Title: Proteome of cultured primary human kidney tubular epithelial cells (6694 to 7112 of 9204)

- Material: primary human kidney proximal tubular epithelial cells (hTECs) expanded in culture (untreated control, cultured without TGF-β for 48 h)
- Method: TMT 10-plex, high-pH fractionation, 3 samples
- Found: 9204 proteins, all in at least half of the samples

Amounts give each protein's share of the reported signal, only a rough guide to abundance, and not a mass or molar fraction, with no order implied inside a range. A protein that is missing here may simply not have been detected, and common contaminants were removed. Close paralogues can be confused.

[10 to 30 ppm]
- ABCA2, ATP-binding cassette sub-family A member 2
- ABHD6, Monoacylglycerol lipase ABHD6
- ADAMTS2, A disintegrin and metalloproteinase with thrombospondin motifs 2
- ADAT1, tRNA-specific adenosine deaminase 1
- ADGRG6, Adhesion G-protein coupled receptor G6
- ALG13, UDP-N-acetylglucosamine transferase subunit ALG13
- ALKBH1, Nucleic acid dioxygenase ALKBH1
- ALPK3, Alpha-protein kinase 3
- AMBRA1, Activating molecule in BECN1-regulated autophagy protein 1
- ANAPC10, Anaphase-promoting complex subunit 10
- AP5S1, AP-5 complex subunit sigma-1
- APH1A, Gamma-secretase subunit APH-1A
- APOBEC3C, DNA dC->dU-editing enzyme APOBEC-3C
- ARHGAP32, Rho GTPase-activating protein 32
- ARHGEF37, Rho guanine nucleotide exchange factor 37
- ARID3A, AT-rich interactive domain-containing protein 3A
- ASF1A, Histone chaperone ASF1A
- ATG4C, Cysteine protease ATG4C
- ATRIP, ATR-interacting protein
- BBS4, BBSome complex member BBS4
- BCAM, Basal cell adhesion molecule
- BCL2L12, Bcl-2-like protein 12
- BHLHE40, Class E basic helix-loop-helix protein 40
- BOD1, Biorientation of chromosomes in cell division protein 1
- BRF1, Transcription factor IIIB 90 kDa subunit
- C12orf66, UPF0536 protein C12orf66
- C3orf33, Protein C3orf33
- C5orf24, UPF0461 protein C5orf24
- C9orf72, Guanine nucleotide exchange factor C9orf72
- CAMKMT, Calmodulin-lysine N-methyltransferase
- CBX8, Chromobox protein homolog 8
- CCDC71L, Coiled-coil domain-containing protein 71L
- CCDC92, Coiled-coil domain-containing protein 92
- CCNT2, Cyclin-T2
- CDC26, Anaphase-promoting complex subunit CDC26
- CDKN2A, Cyclin-dependent kinase inhibitor 2A
- CEP57, Centrosomal protein of 57 kDa
- CFAP410, Cilia- and flagella-associated protein 410
- CHAF1A, Chromatin assembly factor 1 subunit A
- CHIC2, Cysteine-rich hydrophobic domain-containing protein 2
- CHKA, Choline kinase alpha
- CIAO2A, Cytosolic iron-sulfur assembly component 2A
- CIT, Citron Rho-interacting kinase
- CLEC11A, C-type lectin domain family 11 member A
- CLGN, Calmegin
- CLK1, Dual specificity protein kinase CLK1
- CLU, Clusterin
- CNEP1R1, Nuclear envelope phosphatase-regulatory subunit 1
- CNOT6, CCR4-NOT transcription complex subunit 6
- CNOT8, CCR4-NOT transcription complex subunit 8
- CNST, Consortin
- COQ6, Ubiquinone biosynthesis monooxygenase COQ6
- COX17, Cytochrome c oxidase copper chaperone
- COX20, Cytochrome c oxidase assembly protein COX20, mitochondrial
- CSNK1E, Casein kinase I isoform epsilon
- CSNK1G1, Casein kinase I isoform gamma-1
- CTDSPL, CTD small phosphatase-like protein
- CYB5R2, NADH-cytochrome b5 reductase 2
- CYP2S1, Cytochrome P450 2S1
- D2HGDH, D-2-hydroxyglutarate dehydrogenase, mitochondrial
- DDO, D-aspartate oxidase
- DENND2D, DENN domain-containing protein 2D
- DESI1, Desumoylating isopeptidase 1
- DIPK2A, Divergent protein kinase domain 2A
- DIRAS2, GTP-binding protein Di-Ras2
- DNAJC15, DnaJ homolog subfamily C member 15
- DNAJC30, DnaJ homolog subfamily C member 30, mitochondrial
- DNMT3A, DNA (cytosine-5)-methyltransferase 3A
- DPF3, Zinc finger protein DPF3
- DPM3, Dolichol-phosphate mannosyltransferase subunit 3
- DPYD, Dihydropyrimidine dehydrogenase [NADP(+)]
- DVL1, Segment polarity protein dishevelled homolog DVL-1
- E9PLD3, Uncharacterized protein
- EDEM2, ER degradation-enhancing alpha-mannosidase-like protein 2
- EEF1AKMT2, EEF1A lysine methyltransferase 2
- EFCAB14, EF-hand calcium-binding domain-containing protein 14
- ELF1, ETS-related transcription factor Elf-1
- EMC9, ER membrane protein complex subunit 9
- ENGASE, Cytosolic endo-beta-N-acetylglucosaminidase
- ENTR1, Endosome-associated-trafficking regulator 1
- EXTL2, Exostosin-like 2
- EYA3, Protein phosphatase EYA3
- FAAP100, Fanconi anemia core complex-associated protein 100
- FADD, FAS-associated death domain protein
- FAM107B, Protein FAM107B
- FAM133B, Protein FAM133B
- FBXL2, F-box/LRR-repeat protein 2
- FBXO18, F-box only protein 18
- FBXO4, F-box only protein 4
- FEZ2, Fasciculation and elongation protein zeta-2
- FKRP, Ribitol 5-phosphate transferase FKRP
- FLRT3, Leucine-rich repeat transmembrane protein FLRT3
- FNIP1, Folliculin-interacting protein 1
- FNIP2, Folliculin-interacting protein 2
- FOSL1, Fos-related antigen 1
- FYN, Tyrosine-protein kinase Fyn
- GAB2, GRB2-associated-binding protein 2
- GDPGP1, GDP-D-glucose phosphorylase 1
- GFER, FAD-linked sulfhydryl oxidase ALR
- GJC1, Gap junction gamma-1 protein
- GMEB2, Glucocorticoid modulatory element binding protein 2, isoform CRA_a
- GORASP1, Golgi reassembly-stacking protein 1
- GPR155, Lysosomal cholesterol signaling protein
- GPR180, Integral membrane protein GPR180
- GSTA4, Glutathione S-transferase A4
- GUCY1B3, Guanylate cyclase soluble subunit beta-1
- GZF1, GDNF-inducible zinc finger protein 1
- HAUS5, HAUS augmin-like complex subunit 5
- HDAC8, Histone deacetylase 8
- HECW2, E3 ubiquitin-protein ligase HECW2
- HEXIM2, Protein HEXIM2
- HOXB9, Homeobox protein Hox-B9
- HSPA1L, Heat shock 70 kDa protein 1-like
- ICE2, Little elongation complex subunit 2
- ICMT, Protein-S-isoprenylcysteine O-methyltransferase
- IFNGR1, Interferon gamma receptor 1
- IFT25, Intraflagellar transport protein 25 homolog
- IFT46, Intraflagellar transport protein 46 homolog
- IFT57, Intraflagellar transport protein 57 homolog
- IL18, Interleukin-18
- INO80B-WBP1, HCG2039827, isoform CRA_e
- INSR, Insulin receptor
- IQCB1, IQ calmodulin-binding motif-containing protein 1
- IRS2, Insulin receptor substrate 2
- ITFG1, T-cell immunomodulatory protein
- ITGBL1, Integrin beta-like protein 1
- JAK2, Tyrosine-protein kinase JAK2
- JTB, Protein JTB
- KAT2A, Histone acetyltransferase KAT2A
- KAZN, Kazrin
- KCT2, Keratinocyte-associated transmembrane protein 2
- KCTD20, BTB/POZ domain-containing protein KCTD20
- KDM2B, Lysine-specific demethylase 2B
- KDM3A, Lysine-specific demethylase 3A
- KIAA1468, LisH domain and HEAT repeat-containing protein KIAA1468
- KIF23, Kinesin-like protein KIF23
- KMT5A, N-lysine methyltransferase KMT5A
- LHFPL2, LHFPL tetraspan subfamily member 2 protein
- LIAS, Lipoyl synthase, mitochondrial
- LIPG, Endothelial lipase
- LPXN, Leupaxin
- LRP12, Low-density lipoprotein receptor-related protein 12
- LRP6, Low-density lipoprotein receptor-related protein 6
- LSM1, U6 snRNA-associated Sm-like protein LSm1
- MAD2L1BP, MAD2L1-binding protein
- MAN2A2, Alpha-mannosidase 2x
- MANEA, Glycoprotein endo-alpha-1,2-mannosidase
- MAP4K2, Mitogen-activated protein kinase kinase kinase kinase 2
- MAPKAPK5, MAP kinase-activated protein kinase 5
- MBTPS1, Membrane-bound transcription factor site-1 protease
- MED31, Mediator of RNA polymerase II transcription subunit 31
- MEF2BNB, Protein MEF2BNB
- MEF2D, Myocyte-specific enhancer factor 2D
- METTL25, Probable methyltransferase-like protein 25
- MFAP3L, Microfibrillar-associated protein 3-like
- MFHAS1, Malignant fibrous histiocytoma-amplified sequence 1
- MFSD5, Molybdate-anion transporter
- MGAT5, Alpha-1,6-mannosylglycoprotein 6-beta-N-acetylglucosaminyltransferase A
- MGST2, Microsomal glutathione S-transferase 2
- MINDY1, Ubiquitin carboxyl-terminal hydrolase MINDY-1
- MTERF3, Transcription termination factor 3, mitochondrial
- MTRF1, Peptide chain release factor 1, mitochondrial
- MTSS1, Protein MTSS 1
- NAA80, N-alpha-acetyltransferase 80
- NADK, NAD kinase
- NAV2, Neuron navigator 2
- NCOA3, Nuclear receptor coactivator 3
- NDFIP1, NEDD4 family-interacting protein 1
- NDN, Necdin
- NDUFB1, NADH dehydrogenase [ubiquinone] 1 beta subcomplex subunit 1
- NDUFC1, NADH dehydrogenase [ubiquinone] 1 subunit C1, mitochondrial
- NFAT5, Nuclear factor of activated T-cells 5
- NHSL1, NHS-like protein 1
- NR2C2AP, Nuclear receptor 2C2-associated protein
- NRF1, Nuclear respiratory factor 1
- NRG1, Pro-neuregulin-1, membrane-bound isoform
- NSD1, Histone-lysine N-methyltransferase, H3 lysine-36 specific
- NUDT18, 8-oxo-dGDP phosphatase NUDT18
- NUDT4, Diphosphoinositol polyphosphate phosphohydrolase 2
- NUDT6, Nucleoside diphosphate-linked moiety X motif 6
- O00370, LINE-1 retrotransposable element ORF2 protein
- OSGEPL1, tRNA N6-adenosine threonylcarbamoyltransferase, mitochondrial
- PALD1, Paladin
- PARD6B, Partitioning defective 6 homolog beta
- PBX2, Pre-B-cell leukemia transcription factor 2
- PCDH10, Protocadherin-10
- PCLO, Protein piccolo
- PDCD2, Programmed cell death protein 2
- PEG10, Retrotransposon-derived protein PEG10
- PEX2, Peroxisome biogenesis factor 2
- PGAM4, Probable phosphoglycerate mutase 4
- PHETA1, Sesquipedalian-1
- PHF21A, PHD finger protein 21A
- PI4K2B, Phosphatidylinositol 4-kinase type 2-beta
- PIGB, GPI mannosyltransferase 3
- PLA2G4C, Cytosolic phospholipase A2 gamma
- PLCL1, Inactive phospholipase C-like protein 1
- PLEKHA8, Pleckstrin homology domain-containing family A member 8
- PLPP6, Polyisoprenoid diphosphate/phosphate phosphohydrolase PLPP6
- PMS2, Mismatch repair endonuclease PMS2
- PNMA1, Paraneoplastic antigen Ma1
- PODXL, Podocalyxin
- POMK, Protein O-mannose kinase
- PORCN, Protein-serine O-palmitoleoyltransferase porcupine
- PPM1H, Protein phosphatase 1H
- PPP1R11, E3 ubiquitin-protein ligase PPP1R11
- PPP1R16A, Protein phosphatase 1 regulatory subunit 16A
- PPP2R2D, Serine/threonine-protein phosphatase 2A 55 kDa regulatory subunit B delta isoform
- PRR5-ARHGAP8, Protein PRR5-ARHGAP8
- PSMG3, Proteasome assembly chaperone 3
- PTEN, Phosphatidylinositol 3,4,5-trisphosphate 3-phosphatase and dual-specificity protein phosphatase PTEN
- PTP4A1, Protein tyrosine phosphatase type IVA 1
- PTPN21, Tyrosine-protein phosphatase non-receptor type 21
- PTPRE, Receptor-type tyrosine-protein phosphatase epsilon
- PWWP2A, PWWP domain-containing protein 2A
- PXMP2, Peroxisomal membrane protein 2
- PYGO2, Pygopus homolog 2
- R3HCC1L, Coiled-coil domain-containing protein R3HCC1L
- R3HDM2, R3H domain-containing protein 2
- RASSF6, Ras association domain-containing protein 6
- RCCD1, RCC1 domain-containing protein 1
- RERE, Arginine-glutamic acid dipeptide repeats protein
- RNF2, E3 ubiquitin-protein ligase RING2
- RNF220, E3 ubiquitin-protein ligase RNF220
- RP9, Retinitis pigmentosa 9 protein
- RPGRIP1, X-linked retinitis pigmentosa GTPase regulator-interacting protein 1
- RPL22L1, 60S ribosomal protein L22-like 1
- RRAGA, Ras-related GTP-binding protein A
- RTN2, Reticulon-2
- RWDD3, RWD domain-containing protein 3
- SECISBP2, Selenocysteine insertion sequence-binding protein 2
- SENP2, Sentrin-specific protease 2
- SERAC1, Protein SERAC1
- SERPINA3, Alpha-1-antichymotrypsin
- SH2B1, SH2B adapter protein 1
- SHC3, SHC-transforming protein 3
- SHKBP1, SH3KBP1 binding protein 1, isoform CRA_c
- SIRT3, NAD-dependent protein deacetylase sirtuin-3, mitochondrial
- SIRT6, NAD-dependent protein deacylase sirtuin-6
- SLC25A26, Mitochondrial S-adenosylmethionine carrier protein
- SLC26A11, Sodium-independent sulfate anion transporter
- SLC26A6, Solute carrier family 26 member 6
- SLC2A13, Proton myo-inositol cotransporter
- SLC35F5, Solute carrier family 35 member F5
- SLC38A9, Putative sodium-coupled neutral amino acid transporter 9
- SLC43A2, Large neutral amino acids transporter small subunit 4
- SLC6A9, Sodium- and chloride-dependent glycine transporter 1
- SMCO3, Single-pass membrane and coiled-coil domain-containing protein 3
- SMPD2, Sphingomyelin phosphodiesterase 2
- SMUG1, Single-strand selective monofunctional uracil DNA glycosylase
- SMYD3, Histone-lysine N-methyltransferase SMYD3
- SNRK, SNF-related serine/threonine-protein kinase
- SNRPE, Small nuclear ribonucleoprotein E
- SNX11, Sorting nexin-11
- SNX13, Sorting nexin-13
- SORBS1, Sorbin and SH3 domain-containing protein 1
- SP1, Transcription factor Sp1
- SP3, Transcription factor Sp3
- SPC25, Kinetochore protein Spc25
- SPIN1, Spindlin-1
- SPRYD3, SPRY domain-containing protein 3
- ST14, Suppressor of tumorigenicity 14 protein
- ST3GAL1, CMP-N-acetylneuraminate-beta-galactosamide-alpha-2,3-sialyltransferase 1
- STARD10, PCTP-like protein
- STC2, Stanniocalcin-2
- STK17B, Serine/threonine-protein kinase 17B
- STK32C, Serine/threonine-protein kinase 32C
- SUFU, Suppressor of fused homolog
- SUPT20H, Transcription factor SPT20 homolog
- SYNM, Synemin
- SYTL5, Synaptotagmin-like protein 5
- TADA1, Transcriptional adapter 1
- TAF5, Transcription initiation factor TFIID subunit 5
- TAF5L, TAF5-like RNA polymerase II p300/CBP-associated factor-associated factor 65 kDa subunit 5L
- TAF8, Transcription initiation factor TFIID subunit 8
- TARSL2, Probable threonine--tRNA ligase 2, cytoplasmic
- TBXAS1, Thromboxane-A synthase
- TCAIM, T-cell activation inhibitor, mitochondrial
- TCEAL9, Transcription elongation factor A protein-like 9
- TDRP, Testis development-related protein
- THAP12, 52 kDa repressor of the inhibitor of the protein kinase
- TICAM1, TIR domain-containing adapter molecule 1
- TINAGL1, Tubulointerstitial nephritis antigen-like
- TLCD3A, TLC domain-containing protein 3A
- TMEM14C, Transmembrane protein 14C
- TMEM41B, Transmembrane protein 41B
- TNFRSF10C, Tumor necrosis factor receptor superfamily member 10C
- TOMM40L, Mitochondrial import receptor subunit TOM40B
- TOMM6, Mitochondrial import receptor subunit TOM6 homolog
- TRIM6-TRIM34, Protein TRIM6-TRIM34
- TRIM62, E3 ubiquitin-protein ligase TRIM62
- TRMT61A, tRNA (adenine(58)-N(1))-methyltransferase catalytic subunit TRMT61A
- TRPC4, Short transient receptor potential channel 4
- TSC22D3, TSC22 domain family protein 3
- TSKU, Tsukushi
- TSPAN2, Tetraspanin
- TULP3, Tubby-related protein 3
- UBE2C, Ubiquitin-conjugating enzyme E2 C
- UBE2G2, Ubiquitin-conjugating enzyme E2 G2
- UBXN2B, UBX domain-containing protein 2B
- UBXN8, UBX domain-containing protein 8
- UNC119, Protein unc-119 homolog A
- UQCC4, Ubiquinol-cytochrome c reductase complex assembly factor 4
- V9GYY5, Nucleolar protein 12
- VAT1L, Synaptic vesicle membrane protein VAT-1 homolog-like
- VEPH1, Ventricular zone-expressed PH domain-containing protein homolog 1
- VSIR, V-type immunoglobulin domain-containing suppressor of T-cell activation
- WDFY2, WD repeat and FYVE domain-containing protein 2
- WDSUB1, WD repeat, SAM and U-box domain-containing protein 1
- WNK2, Serine/threonine-protein kinase WNK2
- WNT5A, Protein Wnt-5a
- YAE1, Protein YAE1 homolog
- YIPF1, Protein YIPF1
- YIPF6, Protein YIPF6
- YPEL5, Protein yippee-like 5
- ZBTB21, Zinc finger and BTB domain-containing protein 21
- ZC3H12C, Probable ribonuclease ZC3H12C
- ZEB1, Zinc finger E-box-binding homeobox 1
- ZFP64, Zinc finger protein 64
- ZFTRAF1, Zinc finger TRAF-type-containing protein 1
- ZFYVE9, Zinc finger FYVE domain-containing protein 9
- ZNF217, Zinc finger protein 217
- ZNF280C, Zinc finger protein 280C
- ZNF280D, Zinc finger protein 280D
- ZNF316, Zinc finger protein 316
- ZNF407, Zinc finger protein 407
- ZNF48, Zinc finger protein 48
- ZNF574, Zinc finger protein 574
- ZNF593, Zinc finger protein 593
- ZNF611, Zinc finger protein 611
- ZNF654, Zinc finger protein 654

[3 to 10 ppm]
- ALAS1, 5-aminolevulinate synthase, non-specific, mitochondrial
- ALDH3B1, Aldehyde dehydrogenase family 3 member B1
- AMN1, Protein AMN1 homolog
- ANKRD39, Ankyrin repeat domain-containing protein 39
- AP1AR, AP-1 complex-associated regulatory protein
- ARL10, ADP-ribosylation factor-like protein 10
- ARL14EP, ARL14 effector protein
- BRD9, Bromodomain-containing protein 9
- C6orf120, UPF0669 protein C6orf120
- CBX6, Chromobox protein homolog 6
- CCNB1, G2/mitotic-specific cyclin-B1
- CCND3, G1/S-specific cyclin-D3
- CDK8, Cyclin-dependent kinase 8
- CEP112, Centrosomal protein of 112 kDa
- CFAP97, Cilia- and flagella-associated protein 97
- CFH, Complement factor H
- CLEC4E, C-type lectin domain family 4 member E
- CMTM6, CKLF-like MARVEL transmembrane domain-containing protein 6
- COP1, E3 ubiquitin-protein ligase COP1
- CPTP, Ceramide-1-phosphate transfer protein
- CTU2, Cytoplasmic tRNA 2-thiolation protein 2
- DCP2, m7GpppN-mRNA hydrolase
- DEF8, Differentially expressed in FDCP 8 homolog
- DUS1L, tRNA-dihydrouridine(16/17) synthase [NAD(P)(+)]-like
- EAPP, E2F-associated phosphoprotein
- EMP3, Epithelial membrane protein 3
- GABARAPL1, Gamma-aminobutyric acid receptor-associated protein-like 1
- GAS2L1, GAS2-like protein 1
- GASK1B, Golgi-associated kinase 1B
- HAUS2, HAUS augmin-like complex subunit 2
- HAVCR1, Hepatitis A virus cellular receptor 1
- HIVEP1, Zinc finger protein 40
- HLA-DRB1, HLA class II histocompatibility antigen, DRB1 beta chain
- IFRD2, Interferon-related developmental regulator 2
- IFT52, Intraflagellar transport protein 52 homolog
- ISCA2, Iron-sulfur cluster assembly 2 homolog, mitochondrial
- KANSL1, KAT8 regulatory NSL complex subunit 1
- KIF4A, Chromosome-associated kinesin KIF4A
- KYNU, Kynureninase
- L3MBTL2, Lethal(3)malignant brain tumor-like protein 2
- L3MBTL3, Lethal(3)malignant brain tumor-like protein 3
- LPIN2, Phosphatidate phosphatase LPIN2
- LTBR, Tumor necrosis factor receptor superfamily member 3
- MAF1, Repressor of RNA polymerase III transcription MAF1 homolog
- MDFIC, MyoD family inhibitor domain-containing protein
- MEGF9, Multiple epidermal growth factor-like domains protein 9
- MOCS1, Molybdenum cofactor biosynthesis protein 1
- MRPL54, Large ribosomal subunit protein mL54
- MT-ND1, NADH-ubiquinone oxidoreductase chain 1
- MTRFR, Mitochondrial translation release factor in rescue
- MYH11, Myosin-11
- NBR1, Next to BRCA1 gene 1 protein
- NHEJ1, Non-homologous end-joining factor 1
- NKIRAS1, NF-kappa-B inhibitor-interacting Ras-like protein 1
- NUDT14, Uridine diphosphate glucose pyrophosphatase NUDT14
- OSCP1, Protein OSCP1
- PAAT, ATPase PAAT
- PDE6D, Retinal rod rhodopsin-sensitive cGMP 3',5'-cyclic phosphodiesterase subunit delta
- PEAR1, Platelet endothelial aggregation receptor 1
- PEX26, Peroxisome assembly protein 26
- PLEKHA3, Pleckstrin homology domain-containing family A member 3
- POGK, Pogo transposable element with KRAB domain
- POLA2, DNA polymerase alpha subunit B
- POLR2I, DNA-directed RNA polymerase II subunit RPB9
- PPP4R3B, Serine/threonine-protein phosphatase 4 regulatory subunit 3B
- PRKX, cAMP-dependent protein kinase catalytic subunit PRKX
- PROS1, Vitamin K-dependent protein S
- RAP2A, Ras-related protein Rap-2a
- RNF5, E3 ubiquitin-protein ligase RNF5
- RUSC2, AP-4 complex accessory subunit RUSC2
- SERGEF, Secretion-regulating guanine nucleotide exchange factor
- SLC39A1, Zinc transporter ZIP1
- SP140L, Nuclear body protein SP140-like protein
- TMCO4, Transmembrane and coiled-coil domain-containing protein 4
- TMEM39B, Transmembrane protein 39B
- TPCN2, Two pore channel protein 2
- TRIM37, E3 ubiquitin-protein ligase TRIM37
- TRIM41, E3 ubiquitin-protein ligase TRIM41
- TRPS1, Zinc finger transcription factor Trps1
- TTF1, Transcription termination factor 1
- TTPAL, Alpha-tocopherol transfer protein-like
- TUSC2, Tumor suppressor candidate 2
- TWSG1, Twisted gastrulation protein homolog 1
- UNG, Uracil-DNA glycosylase
- USP30, Ubiquitin carboxyl-terminal hydrolase
- VPS54, Vacuolar protein sorting-associated protein 54
- WASF3, Actin-binding protein WASF3
- ZCRB1, Zinc finger CCHC-type and RNA binding motif 1, isoform CRA_b